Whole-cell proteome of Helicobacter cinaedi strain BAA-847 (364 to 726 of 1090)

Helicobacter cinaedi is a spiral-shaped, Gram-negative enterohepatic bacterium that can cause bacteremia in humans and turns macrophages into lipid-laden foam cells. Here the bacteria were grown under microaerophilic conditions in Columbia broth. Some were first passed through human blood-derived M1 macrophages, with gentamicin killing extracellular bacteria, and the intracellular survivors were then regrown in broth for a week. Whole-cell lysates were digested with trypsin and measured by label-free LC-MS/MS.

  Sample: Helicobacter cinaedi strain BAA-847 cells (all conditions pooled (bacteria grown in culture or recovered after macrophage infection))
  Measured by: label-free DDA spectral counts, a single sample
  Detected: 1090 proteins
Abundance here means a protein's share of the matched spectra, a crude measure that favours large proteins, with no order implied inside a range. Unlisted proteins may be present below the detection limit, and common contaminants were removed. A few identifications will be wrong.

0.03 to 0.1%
gene,name
A0AAI8MM84,Glycosyl transferase
A0AAI8MND5,Lipase family protein
accB,Biotin carboxyl carrier protein of acetyl-CoA carboxylase
alr,Alanine racemase
ansB,Probable L-asparaginase
apt,Adenine phosphoribosyltransferase
argF,Ornithine carbamoyltransferase
argH,Argininosuccinate lyase
argJ,Arginine biosynthesis bifunctional protein ArgJ
aroA,3-phosphoshikimate 1-carboxyvinyltransferase
aroB,3-dehydroquinate synthase
aroE,Shikimate dehydrogenase (NADP(+))
atpC,ATP synthase epsilon chain
atpF,ATP synthase subunit b
bcp,Putative peroxiredoxin bcp
carA,Carbamoyl phosphate synthase small chain
ccoG,Cytochrome c oxidase accessory protein CcoG
cheB,protein-glutamate methylesterase
cheR,protein-glutamate O-methyltransferase
cheV_2,Chemotaxis signal transduction protein
clpP,ATP-dependent Clp protease proteolytic subunit
corA,Magnesium transport protein CorA
corC,Magnesium and cobalt efflux protein
cstA,Carbon starvation protein A
cutA,Divalent cation tolerance protein
cvpA,Colicin V production protein
cydA,Cytochrome bd quinol oxidase subunit I
cysE,Serine acetyltransferase
cysK,Threonine ammonia-lyase
cysK_1,cysteine synthase
dapA,4-hydroxy-tetrahydrodipicolinate synthase
dapE,Succinyl-diaminopimelate desuccinylase
dapF,Diaminopimelate epimerase
dcd,dCTP deaminase
ddl,D-alanine--D-alanine ligase
dnaJ_2,Chaperone protein DnaJ
dnaX,DNA polymerase III subunit gamma/tau
dxs,1-deoxy-D-xylulose-5-phosphate synthase
engA,GTPase Der
fbp,"Fructose-1,6-bisphosphatase class 1"
fdhB,Formate dehydrogenase beta subunit
feoB,Ferrous iron transport protein B
ffh,signal-recognition-particle GTPase
flaG,FlaG protein
flgE,Flagellar hook protein
flgK,Flagellar hook-associated protein 1
flhA,Flagellar biosynthesis protein FlhA
fliD,Flagellar hook-associated protein 2
fliG,Flagellar motor switch protein FliG
fliH,Flagellar assembly protein FliH
fliL,Flagellar protein FliL
folD,Bifunctional protein FolD
folE,GTP cyclohydrolase 1
folP,dihydropteroate synthase
frdC,Fumarate reductase cytochrome b subunit
frr,Ribosome-recycling factor
ftsX,Cell division protein
gatA,Glutamyl-tRNA(Gln) amidotransferase subunit A
gidA,tRNA uridine 5-carboxymethylaminomethyl modification enzyme MnmG
glmM,Phosphoglucosamine mutase
glmU,Bifunctional protein GlmU
gmk,Guanylate kinase
gpsA,Glycerol-3-phosphate dehydrogenase
greA,Transcription elongation factor GreA
grpE,Protein GrpE
HCBAA847_0006,Sulfatase
HCBAA847_0027,GroES-like protein
HCBAA847_0053,ATP/GTP binding protein
HCBAA847_0054,ATP/GTP binding protein
HCBAA847_0064,Type III restriction enzyme R protein
HCBAA847_0114,site-specific DNA-methyltransferase (adenine-specific)
HCBAA847_0132,TM2 domain protein
HCBAA847_0145,Glycosyl transferase family 1 domain-containing protein
HCBAA847_0146,"Glycosyltransferase, group 2 family protein"
HCBAA847_0147,Lipoprotein
HCBAA847_0152,Glycolate oxidase iron-sulfur subunit
HCBAA847_0159,SurA N-terminal domain protein
HCBAA847_0160,Tetratricopeptide repeat protein
HCBAA847_0173,Proline aminopeptidase
HCBAA847_0184,Rhodanese domain-containing protein
HCBAA847_0199,Ankyrin repeat protein
HCBAA847_0202,Rhodanese domain-containing protein
HCBAA847_0204,Competence/damage-inducible domain protein CinA
HCBAA847_0254,Oxidoreductase
HCBAA847_0270,GTP cyclohydrolase 1 type 2 homolog
HCBAA847_0278,Nickel cobalt outer membrane efflux protein
HCBAA847_0297,Chemotaxis protein
HCBAA847_0298,Collagenase family protease
HCBAA847_0306,Cysteine-rich domain protein
HCBAA847_0317,"Beta-1,3-galactosyltransferase"
HCBAA847_0334,Nitrilase/cyanide hydratase
HCBAA847_0387,BsaWI restriction endonuclease type 2 domain-containing protein
HCBAA847_0400,Phosphoenolpyruvate synthase/pyruvate phosphate dikinase
HCBAA847_0417,SH3b domain-containing protein
HCBAA847_0436,Diguanylate cyclase (GGDEF) domain protein
HCBAA847_0443,Ferrochelatase
HCBAA847_0460,Alpha-2-macroglobulin family N-terminal region
HCBAA847_0471,DNA EcoRI methylase
HCBAA847_0482,Uncharacterized protein
HCBAA847_0495,Na+/Pi-cotransporter
HCBAA847_0498,Uncharacterized protein
HCBAA847_0510,Cytochrome C
HCBAA847_0517,"D,D-heptose 1,7-bisphosphate phosphatase"
HCBAA847_0526,DUF904 domain-containing protein
HCBAA847_0541,DUF4105 domain-containing protein
HCBAA847_0550,PDZ domain-containing protein
HCBAA847_0587,Conserved hypothetical secreted protein
HCBAA847_0620,4Fe-4S binding domain protein
HCBAA847_0623,4Fe-4S Mo/W bis-MGD-type domain-containing protein
HCBAA847_0673,NADH dehydrogenase subunit F
HCBAA847_0697,Ankyrin repeat protein
HCBAA847_0732,Cytolethal distending toxin subunit A
HCBAA847_0733,Cytolethal distending toxin subunit B
HCBAA847_0734,Cytolethal distending toxin subunit C
HCBAA847_0755,3-oxoacyl-[acyl-carrier-protein] reductase
HCBAA847_0758,N-acylneuraminate cytidylyltransferase
HCBAA847_0760,Methyltransferase domain protein
HCBAA847_0763,CBS domain protein
HCBAA847_0779,DinB family protein
HCBAA847_0874,Catalase-related peroxidase
HCBAA847_0881,Pyridoxal phosphate homeostasis protein
HCBAA847_0887,Uncharacterized protein
HCBAA847_0894,Polysaccharide deacetylase
HCBAA847_0905,CDP-glycerol:poly(Glycerophosphate) glycerophosphotransferase
HCBAA847_0924,2-amino-4-hydroxy-6-hydroxymethyldihydropteridine pyrophosphokinase
HCBAA847_0953,Methyl-accepting chemotaxis protein
HCBAA847_0956,Methyl-accepting transducer domain-containing protein
HCBAA847_0973,"ABC transporter, substrate-binding protein"
HCBAA847_0974,Cell wall-associated hydrolase
HCBAA847_0976,protein-tyrosine-phosphatase
HCBAA847_0985,Periplasmic protein
HCBAA847_0991,YhcH/YjgK/YiaL family protein
HCBAA847_0999,HdrB-like C-terminal domain-containing protein
HCBAA847_1004,Lipoprotein
HCBAA847_1005,Penicillin-binding protein activator LpoB
HCBAA847_1032,DJ-1 family protein
HCBAA847_1066,Phosphate transporter
HCBAA847_1097,Polyprenyl synthetase
HCBAA847_1111,Motility accessory factor
HCBAA847_1116,Uncharacterized protein
HCBAA847_1123,SPOR domain-containing protein
HCBAA847_1129,histidine kinase
HCBAA847_1131,DUF1104 domain-containing protein
HCBAA847_1154,RmuC domain protein
HCBAA847_1159,Uncharacterized protein
HCBAA847_1166,PD-(D/E)XK endonuclease-like domain-containing protein
HCBAA847_1174,DUF115 domain-containing protein
HCBAA847_1187,Thioredoxin-like fold domain-containing protein
HCBAA847_1199,OmpA-like domain-containing protein
HCBAA847_1213,7-alpha-hydroxysteroid dehydrogenase
HCBAA847_1218,TIGR04372 family glycosyltransferase
HCBAA847_1268,50S ribosomal protein L22
HCBAA847_1271,phosphoglycolate phosphatase
HCBAA847_1321,Periplasmic protein
HCBAA847_1346,"Acetyltransferase, GNAT family"
HCBAA847_1351,Uncharacterized protein
HCBAA847_1354,SPFH/Band 7/PHB domain protein
HCBAA847_1387,GGDEF domain-containing protein
HCBAA847_1390,ParB-like protein
HCBAA847_1433,FHA domain-containing protein
HCBAA847_1438,Lysozyme inhibitor LprI N-terminal domain-containing protein
HCBAA847_1446,Uncharacterized protein
HCBAA847_1530,Peptidase C51 domain-containing protein
HCBAA847_1534,Uncharacterized protein
HCBAA847_1547,Uncharacterized protein
HCBAA847_1570,Fungal lipase-like domain-containing protein
HCBAA847_1583,Periplasmic protein
HCBAA847_1584,Lipase family protein
HCBAA847_1585,Fungal lipase-like domain-containing protein
HCBAA847_1592,Uncharacterized protein
HCBAA847_1598,"Type VI secretion protein, VC_A0107 family"
HCBAA847_1600,Type VI secretion lipoprotein
HCBAA847_1602,Type IV / VI secretion system protein
HCBAA847_1612,Fic family protein
HCBAA847_1705,ABC transporter ATP-binding protein
HCBAA847_1706,AAA family ATPase
HCBAA847_1709,Polysaccharide biosynthesis protein
HCBAA847_1715,Radical SAM domain-containing protein
HCBAA847_1753,Aminotransferase
HCBAA847_1761,Uncharacterized protein
HCBAA847_1766,Uncharacterized protein
HCBAA847_1787,AMP-binding enzyme
HCBAA847_1806,Chemotaxis phosphatase CheX-like domain-containing protein
HCBAA847_1873,Prophage protein
HCBAA847_1891,Universal stress family protein
HCBAA847_1892,Conjugal transfer protein TraF
HCBAA847_1911,Metallopeptidase
HCBAA847_1919,Truncated aspartyl/glutamyl-tRNA amidotransferase subunit B
HCBAA847_1956,Uncharacterized protein
HCBAA847_1975,M23/M37 family peptidase
HCBAA847_1984,Mechanosensitive ion channel membrane protein
HCBAA847_2010,Competence/damage-inducible domain-containing protein
HCBAA847_2065,Aminotransferase
HCBAA847_2074,Uncharacterized protein
HCBAA847_2090,mannose-1-phosphate guanylyltransferase
HCBAA847_2097,Copper-transporting ATPase
HCBAA847_2108,Phospholipase D domain protein
HCBAA847_2112,Potassium channel protein
HCBAA847_2114,"Auxiliary transport protein, membrane fusion protein (MFP) family protein"
HCBAA847_2115,Outer membrane efflux protein
HCBAA847_2126,Uncharacterized protein
HCBAA847_2127,Uncharacterized protein
HCBAA847_2131,HP0268 domain-containing protein
HCBAA847_2133,Cytochrome C-type haem-binding periplasmic protein
HCBAA847_2154,Methyl-accepting chemotaxis protein
HCBAA847_2177,Periplasmic protein
HCBAA847_2206,"Hydrolase, TatD family"
HCBAA847_2221,D-lactate dehydrogenase (cytochrome)
HCBAA847_2230,Uncharacterized protein
HCBAA847_2262,Periplasmic protein
HCBAA847_2292,ATP-grasp domain-containing protein
HCBAA847_2322,Fumarylacetoacetate hydrolase family protein
HCBAA847_2339,Disulphide isomerase
HCBAA847_2344,NAD(P)H dehydrogenase
HCCG_00793,site-specific DNA-methyltransferase (adenine-specific)
HCCG_00801,TonB-dependent receptor plug domain protein
HCCG_00836,"Peptidase, M23 family"
HCCG_00884,Thioredoxin-like fold domain-containing protein
HCCG_00903,Lipid A biosynthesis lauroyl acyltransferase
HCCG_00919,RRM domain-containing protein
HCCG_01148,Integral membrane protein
HCCG_01166,Radical SAM domain protein
HCCG_01206,DUF3298 domain-containing protein
HCCG_01218,Flagellar hook-associated protein FlgL
HCCG_01243,Methyltransferase
HCCG_01274,DNA 3'-5' helicase
HCCG_01488,Response regulator receiver domain protein
HCCG_01498,Histidine triad domain protein
HCCG_01577,Response regulator receiver domain protein
HCCG_01591,Plasminogen-binding protein PgbB domain protein
HCCG_01831,tRNA-dihydrouridine synthase
HCCG_01867,Arylsulfatase
HCCG_02021,DNA polymerase III subunit alpha
HCCG_02115,Glycosyl transferase
hemA,Glutamyl-tRNA reductase
hemB,Delta-aminolevulinic acid dehydratase
hemE,Uroporphyrinogen decarboxylase
hemH,Ferrochelatase
hisA,1-(5-phosphoribosyl)-5-[(5-phosphoribosylamino)methylideneamino] imidazole-4-carboxamide isomerase
hisB,Imidazoleglycerol-phosphate dehydratase
hisC,Histidinol-phosphate aminotransferase
hisD,Histidinol dehydrogenase
hisG,ATP phosphoribosyltransferase
hom,Homoserine dehydrogenase
htrA,Serine protease Do
hypB,Hydrogenase accessory protein HypB
hypD,Hydrogenase expression/formation protein
icfA,Carbonic anhydrase
ilvE,Branched-chain-amino-acid aminotransferase
infC,Translation initiation factor IF-3
ispD/ispF,Bifunctional enzyme IspD/IspF
ispH,4-hydroxy-3-methylbut-2-enyl diphosphate reductase
kdsB,3-deoxy-D-manno-octulosonate cytidylyltransferase
kdsD,Arabinose 5-phosphate isomerase
lepA,Elongation factor 4
leuC,3-isopropylmalate dehydratase large subunit
lexA,Exodeoxyribonuclease
ligA,DNA ligase
lpsA,Lipopolysaccharide core biosynthesis protein
lpxA,Acyl-[acyl-carrier-protein]--UDP-N-acetylglucosamine O-acyltransferase
lpxC,UDP-3-O-acyl-N-acetylglucosamine deacetylase
lpxK,Tetraacyldisaccharide 4'-kinase
lysA,Diaminopimelate decarboxylase
map,Methionine aminopeptidase
mdh,Malate dehydrogenase
metAA,Homoserine O-acetyltransferase
metN,Cell division ATP-binding protein FtsE
mfd,Transcription-repair-coupling factor
miaB,tRNA-2-methylthio-N(6)-dimethylallyladenosine synthase
moaC,Cyclic pyranopterin monophosphate synthase
modA,"Molybdate ABC transporter, periplasmic molybdate-binding protein"
moeA_1,Molybdopterin molybdenumtransferase
mogA,Molybdopterin adenylyltransferase
motA,Flagellar motor protein
mqnC,Cyclic dehypoxanthine futalosine synthase
mqnE,Aminodeoxyfutalosine synthase
mraY,Phospho-N-acetylmuramoyl-pentapeptide-transferase
mreC,Cell shape-determining protein MreC
mtnN,adenosylhomocysteine nucleosidase
murD,UDP-N-acetylmuramoylalanine--D-glutamate ligase
murG,UDP-N-acetylglucosamine--N-acetylmuramyl-(pentapeptide) pyrophosphoryl-undecaprenol N-acetylglucosamine transferase
nadA,Quinolinate synthase
nadB,L-aspartate oxidase
nadC,nicotinate-nucleotide diphosphorylase (carboxylating)
nhaA,Na(+)/H(+) antiporter NhaA
nifS_2,Aminotransferase
nikA,Nickel transport system periplasmic component
nnrD,ADP-dependent (S)-NAD(P)H-hydrate dehydratase
nuoC,"NADH dehydrogenase, C subunit"
nuoD,NADH-quinone oxidoreductase subunit D
nusA,Transcription termination/antitermination protein NusA
obgE,GTPase Obg
oorC,2-oxoglutarate-acceptor oxidoreductase subunit OorC
oorD,2-oxoglutarate-acceptor oxidoreductase subunit
panB,3-methyl-2-oxobutanoate hydroxymethyltransferase
parA,Chromosome partitioning ATPase
parB,Chromosome partitioning protein
pepD,Aminoacyl-histidine dipeptidase
petA,Ubiquinol cytochrome c oxidoreductase
pgm,"2,3-bisphosphoglycerate-independent phosphoglycerate mutase"
pheA,Bifunctional chorismate mutase/prephenate dehydratase
phoH,Phosphate starvation-induced protein
ppiA,Peptidyl-prolyl cis-trans isomerase
prfA,Peptide chain release factor 1
prpC,Citrate synthase
psd,phosphatidylserine decarboxylase
pstB,Phosphate ABC transporter ATP-binding protein
purE,N5-carboxyaminoimidazole ribonucleotide mutase
purQ,Phosphoribosylformylglycinamidine synthase subunit PurQ
pyrC_1,Amidohydrolase family protein
pyrC_2,Dihydroorotase
pyrG,CTP synthase
rarA,Replication-associated recombination protein A
recN,DNA repair protein RecN
rfaC,Lipopolysaccharide heptosyltransferase 1
rfaD,ADP-L-glycero-D-manno-heptose-6-epimerase
rfaE,Bifunctional protein HldE
ribH,"6,7-dimethyl-8-ribityllumazine synthase"
rplN,Large ribosomal subunit protein uL14
rplO,Large ribosomal subunit protein uL15
rplQ,Large ribosomal subunit protein bL17
rplR,Large ribosomal subunit protein uL18
rplV,Large ribosomal subunit protein uL22
rplW,Large ribosomal subunit protein uL23
rpmA,Large ribosomal subunit protein bL27
rpmE,Large ribosomal subunit protein bL31
rpoZ,DNA-directed RNA polymerase subunit omega
rpsE,Small ribosomal subunit protein uS5
rpsF,Small ribosomal subunit protein bS6
rpsH,Small ribosomal subunit protein uS8
rpsI,Small ribosomal subunit protein uS9
rpsJ,Small ribosomal subunit protein uS10
rpsK,Small ribosomal subunit protein uS11
rpsL,Small ribosomal subunit protein uS12
rpsO,Small ribosomal subunit protein uS15
rpsQ,Small ribosomal subunit protein uS17
rpsS,Small ribosomal subunit protein uS19
rsmI,Ribosomal RNA small subunit methyltransferase I
sdh,Oxidoreductase
secY,Protein translocase subunit SecY
selA,L-seryl-tRNA(Sec) selenium transferase
selB,Selenocysteine-specific elongation factor
serB,Phosphoserine phosphatase
sixA,Phosphoglycerate mutase family protein
speA,Arginine decarboxylase
speE,Polyamine aminopropyltransferase
thiG,Thiazole synthase
thrC,Threonine synthase
thyX,Flavin-dependent thymidylate synthase
topA,DNA topoisomerase 1
tou1,Cell division protein
tpiA,Triosephosphate isomerase
trpA,Tryptophan synthase alpha chain
trpD,Anthranilate phosphoribosyltransferase
trpF,N-(5'-phosphoribosyl)anthranilate isomerase
trpS,Tryptophan--tRNA ligase
trxA_1,Thioredoxin
ubiE,Demethylmenaquinone methyltransferase
uXS,UDP-glucuronate decarboxylase
vasA,"Type VI secretion protein, VC_A0110 family"
yedF,Selenium metabolism protein
yfiO,Outer membrane assembly lipoprotein YfiO
ygiC,Glutathionespermidine synthetase